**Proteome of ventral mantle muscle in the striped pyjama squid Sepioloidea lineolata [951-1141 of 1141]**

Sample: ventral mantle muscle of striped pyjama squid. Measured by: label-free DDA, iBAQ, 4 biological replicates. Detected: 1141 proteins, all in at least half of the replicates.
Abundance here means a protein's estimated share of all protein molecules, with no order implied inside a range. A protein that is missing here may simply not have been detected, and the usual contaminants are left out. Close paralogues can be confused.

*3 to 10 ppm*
  m.10375, Isovaleryl-CoA dehydrogenase, mitochondrial
  m.12130, Translocon-associated protein subunit delta
  m.13068, Collagen alpha-1(XII) chain
  m.13944, T-complex protein 1 subunit eta
  m.14561, NADH dehydrogenase
  m.1594, Mitogen-activated protein kinase kinase kinase 15
  m.18919, Phospholipase B-like 1
  m.22907, Calpain-9
  m.25120, V-type proton ATPase subunit E
  m.25608
  m.2586, 60S ribosomal protein L36
  m.26084, 3-hydroxyisobutyryl-CoA hydrolase, mitochondrial
  m.27855, Neuronal acetylcholine receptor subunit alpha-10
  m.28658, Copine-3 {ECO:0000305}
  m.30837, Cytoplasmic dynein 1 intermediate chain 2
  m.31257, Myotrophin
  m.31764, Ras GTPase-activating-like protein IQGAP1
  m.32698
  m.33606, Calmodulin-like protein 4
  m.33680, Redox-regulatory protein FAM213A
  m.33860, T-complex protein 1 subunit epsilon
  m.35315, 26S proteasome non-ATPase regulatory subunit 1
  m.35964, Fragile X mental retardation syndrome-related protein 1 homolog B
  m.36124, N(G),N(G)-dimethylarginine dimethylaminohydrolase 1
  m.36509, Dynamin-1-like protein
  m.36521, 26S proteasome non-ATPase regulatory subunit 2
  m.37049, Stereocilin
  m.38029, Glutamine--fructose-6-phosphate aminotransferase
  m.38047, V-type proton ATPase subunit B
  m.3819, Eukaryotic translation initiation factor 2A
  m.38883
  m.3915, Tyrosine--tRNA ligase, cytoplasmic
  m.41761
  m.43017, Putative helicase MOV-10
  m.43929, Aspartyl/asparaginyl beta-hydroxylase
  m.44139, Fibrinogen-like protein 1
  m.44913
  m.45263, 60S ribosomal protein L18a
  m.45781, Serine/arginine-rich splicing factor 2
  m.46063, von Willebrand factor A domain-containing protein 5A
  m.46519, Galectin-9
  m.49274, 40S ribosomal protein S9
  m.49728, Serine--tRNA ligase, cytoplasmic
  m.50960, Protocadherin Fat 4
  m.5470, Fumarylacetoacetate hydrolase domain-containing protein 2
  m.57366, Cullin-5
  m.58007, Adenine phosphoribosyltransferase
  m.9457, Peroxiredoxin-4

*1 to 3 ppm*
  m.10054, Eukaryotic translation initiation factor 4E
  m.10138, Eukaryotic translation initiation factor 3 subunit E-B {ECO:0000255
  m.11781, 26S protease regulatory subunit 6B
  m.1337, Peptidyl-prolyl cis-trans isomerase B
  m.14241, Peptidyl-prolyl cis-trans isomerase B
  m.14369, Lipoamide acyltransferase component of branched-chain alpha-keto acid dehydrogenase complex, mitochondrial
  m.14601, F-actin-capping protein subunit beta
  m.14929, 1-phosphatidylinositol 4,5-bisphosphate phosphodiesterase delta-4
  m.16755, Putative amine oxidase
  m.17449, Disks large homolog 1
  m.17588, 60S ribosomal protein L7a
  m.17691, Gigasin-6 {ECO:0000303
  m.18539, Succinyl-CoA ligase
  m.18670, Neurexin-4
  m.18709, Protein disulfide-isomerase A3
  m.18929
  m.19096, Nucleoside diphosphate kinase
  m.19276, Dolichyl-diphosphooligosaccharide--protein glycosyltransferase 48 kDa subunit
  m.19378, Lysine--tRNA ligase
  m.19506, Sorting nexin-2
  m.20136, Metabotropic glutamate receptor 7
  m.20936, 40S ribosomal protein S27
  m.21344, Sorting and assembly machinery component 50 homolog
  m.21470, Mitochondrial carnitine/acylcarnitine carrier protein
  m.22094, Dolichyl-diphosphooligosaccharide--protein glycosyltransferase subunit 1
  m.22477, WSC domain-containing protein 2
  m.23484, Succinate dehydrogenase
  m.24226, Myeloma-overexpressed gene 2 protein homolog
  m.24514, 26S protease regulatory subunit 6A
  m.24733, Aminoacyl tRNA synthase complex-interacting multifunctional protein 1
  m.24914, 26S proteasome non-ATPase regulatory subunit 6
  m.26049, D-beta-hydroxybutyrate dehydrogenase, mitochondrial
  m.26168, 60S ribosomal protein L6
  m.26843, Ras-related protein Ral-A
  m.26921, O-acetyl-ADP-ribose deacetylase MACROD2
  m.27092, Adenylate kinase 2, mitochondrial {ECO:0000255
  m.28073, Fatty acid-binding protein
  m.28232, Putative ATP-dependent RNA helicase Pl10
  m.28714, Endoplasmin
  m.29415, Cytochrome c1, heme protein, mitochondrial
  m.29488, Golgi-associated plant pathogenesis-related protein 1
  m.29514, GDP-L-fucose synthase
  m.29748, NAD(P) transhydrogenase, mitochondrial
  m.29880, UPF0160 protein MYG1, mitochondrial
  m.29930, Heterogeneous nuclear ribonucleoprotein A1
  m.30103, 14-3-3 protein zeta
  m.30305, Sulfotransferase 6B1
  m.30615, 26S proteasome non-ATPase regulatory subunit 14
  m.30709, Coatomer subunit beta
  m.30747, Kynurenine--oxoglutarate transaminase 3
  m.31126, Propionyl-CoA carboxylase beta chain, mitochondrial
  m.31424, Cadherin-87A
  m.32122, Paxillin
  m.32332, EH domain-containing protein 1 {ECO:0000305}
  m.33210
  m.33859, Wolframin
  m.33861, Eukaryotic translation initiation factor 3 subunit B {ECO:0000255
  m.33970, UTP--glucose-1-phosphate uridylyltransferase
  m.35041, Regucalcin
  m.35324, Alanine--tRNA ligase, cytoplasmic {ECO:0000255
  m.35534, Actin-related protein 2/3 complex subunit 2
  m.35772, Enolase-phosphatase E1 {ECO:0000255
  m.35987, Cytoplasmic FMR1-interacting protein
  m.36712, Proliferation-associated protein 2G4
  m.36811, Eukaryotic translation initiation factor 3 subunit L {ECO:0000255
  m.37041, Neuronal calcium sensor 1
  m.37199
  m.37227, Uncharacterized protein C3orf38 homolog
  m.37748, Surfeit locus protein 4
  m.38288, Alpha-2-macroglobulin-like protein 1
  m.38450, Aspartate--tRNA ligase, cytoplasmic
  m.38695, Puromycin-sensitive aminopeptidase
  m.38864, Heterogeneous nuclear ribonucleoprotein K
  m.38977, T-complex protein 1 subunit beta
  m.39208, Serine palmitoyltransferase 2
  m.39855, Protein phosphatase 1 regulatory subunit 37
  m.39929, Acyl-CoA-binding protein
  m.41071, Glutamine synthetase
  m.41247, 26S proteasome non-ATPase regulatory subunit 11B
  m.41390, Cytochrome b-c1 complex subunit Rieske, mitochondrial
  m.4192, Epimerase family protein SDR39U1
  m.42709, Septin-11
  m.43207, Double-stranded RNA-specific editase 1
  m.43388, Putative hexokinase HKDC1
  m.43970, Nucleolin
  m.44077, 60 kDa neurofilament protein
  m.44409, Nucleolin
  m.45820, Dynamin-1
  m.46092, Neural cell adhesion molecule 2
  m.46102, von Willebrand factor D and EGF domain-containing protein
  m.46679, Acyl-CoA synthetase short-chain family member 3, mitochondrial
  m.46682, Diisopropyl-fluorophosphatase
  m.46873
  m.46895, Titin
  m.47185, Lambda-crystallin homolog
  m.47287, Hsc70-interacting protein
  m.48845, Probable assembly chaperone of rpl4 {ECO:0000305}
  m.50746
  m.50862, UDP-glucuronosyltransferase 2B31
  m.51286, UDP-glucuronic acid decarboxylase 1
  m.53504, 60S ribosomal protein L26
  m.614, Fumarate hydratase class I, aerobic {ECO:0000303
  m.7311, Globin
  m.7826, Peptidase inhibitor R3HDML
  m.9548, Neuroglian

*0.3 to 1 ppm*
  m.11506
  m.12618, 40S ribosomal protein S26
  m.13901, Calcium-binding mitochondrial carrier protein Aralar2
  m.16358, Sequestosome-1
  m.17616, Threonine--tRNA ligase, cytoplasmic
  m.20226, Integrin alpha-6
  m.20827, Tissue alpha-L-fucosidase
  m.25603, ATP-citrate synthase
  m.26048, Tyrosine-protein kinase Src42A
  m.28855, Neutral alpha-glucosidase AB
  m.30076, Eukaryotic translation initiation factor 3 subunit A {ECO:0000255
  m.34033, 5'-nucleotidase domain-containing protein 2
  m.35707, Probable ATP-dependent RNA helicase DDX17
  m.37300, Coatomer subunit beta'
  m.38143, Insulin-degrading enzyme
  m.38371, Neuronal calcium sensor 2
  m.40687, Zinc finger protein 609
  m.41420, Nicotinate phosphoribosyltransferase
  m.41748, Unconventional myosin-VI
  m.42844, Eukaryotic translation initiation factor 4 gamma 1
  m.44910
  m.47525, V-type proton ATPase catalytic subunit A
  m.47526, Lysosomal alpha-mannosidase
  m.49522, Endoplasmic reticulum resident protein 44
  m.5213, Glypican-6
  m.54220
  m.61227, Heme-binding protein 2

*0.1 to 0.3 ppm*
  m.25599, Glyoxalase domain-containing protein 4
  m.27119, Phenylalanine--tRNA ligase alpha subunit B
  m.28723, Probable beta-D-xylosidase 6
  m.33471, Cystathionine gamma-lyase
  m.37461, Aldehyde dehydrogenase, mitochondrial
  m.38544, Hydroxysteroid dehydrogenase-like protein 2
  m.42548, Tropomyosin-2
  m.44901, KH domain-containing, RNA-binding, signal transduction-associated protein 3

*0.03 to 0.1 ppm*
  m.34507, Serine/threonine-protein kinase TAO3
  m.46330, Heterogeneous nuclear ribonucleoprotein L

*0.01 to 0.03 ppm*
  m.45743, C3 and PZP-like alpha-2-macroglobulin domain-containing protein 8